Oatp58Dc Solute carrier organic anion transporter family member in Drosophila melanogaster

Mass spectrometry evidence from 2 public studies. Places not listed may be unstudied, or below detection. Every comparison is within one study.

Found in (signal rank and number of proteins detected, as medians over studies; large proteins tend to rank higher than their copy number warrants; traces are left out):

• larva: no. 3500 of 5000 (1 study)
• prepupa: no. 4800 of 6900 (1 study)

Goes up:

• fat body of third instar Drosophila melanogaster larvae; POLγ exonuclease-deficient mtDNA mutator vs tamas wild-type control: 5.4x (n=4)